# PLXDC1 Plexin domain-containing protein 1 in Homo sapiens [Q8IUK5]

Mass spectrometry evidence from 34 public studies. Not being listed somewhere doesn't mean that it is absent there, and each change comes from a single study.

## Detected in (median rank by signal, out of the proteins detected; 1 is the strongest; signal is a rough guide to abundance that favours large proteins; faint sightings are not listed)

- vitreous humor  no. 350 of 640 (1 study)
- aqueous humor  no. 540 of 1100 (3 studies, 480 to 840)
- cerebrospinal fluid  no. 560 of 920 (13 studies, middle half 450 to 620)
- urine  no. 890 of 2100 (6 studies, 430 to 1600)
- thoracic aorta  no. 3100 of 6800 (1 study)
- cultured adipocytes  no. 3900 of 6000 (1 study)
- synovial membrane  no. 4300 of 7000 (1 study)
- medulloblastoma  no. 5500 of 8200 (1 study)
- medulloblastoma tumor  no. 5500 of 8300 (1 study)

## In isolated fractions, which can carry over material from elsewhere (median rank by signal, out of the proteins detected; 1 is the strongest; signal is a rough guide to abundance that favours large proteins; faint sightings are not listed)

- blood plasma, extracellular vesicles  no. 200 of 930 (1 study)
- cerebral cortex, microvessels  no. 1300 of 6100 (1 study)

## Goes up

- conversion into adipocyte-like cells vs non-converted fibroblasts [normal human dermal fibroblasts cultured in vitro]: quantified only in Adipocyte-like (n=6)
- doxycycline-induced EWSR1-FLI1 knockdown vs untreated [human RD-ES Ewing sarcoma cells with doxycycline-inducible EWSR1-FLI1 shRNA]: 1.7-fold (n=3)

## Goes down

- COVID-19 patients vs healthy controls [high-abundance-protein-depleted serum from adult humans]: 1.4-fold (n=7)
- doxycycline-induced EWSR1-FLI1 knockdown vs untreated [human EW-1 Ewing sarcoma cells with doxycycline-inducible EWSR1-FLI1 shRNA]: 2.1-fold (n=3)
- iPSC 201B7 vs parental dermal fibroblasts [human induced pluripotent stem cells 201B7 vs human dermal fibroblasts HDF1388 in culture]: quantified only in Fibroblasts (n=3)
- CKD stage 3 vs healthy controls [urine of adult people]: 5.3-fold (n=6)
- CKD stage 5 vs healthy controls [urine of adult people]: 3-fold (n=6)

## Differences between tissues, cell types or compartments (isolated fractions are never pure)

- isolated cerebral vessels vs bulk cortical tissue [cortical brain tissue of healthy adult humans]: 13-fold higher (n=4)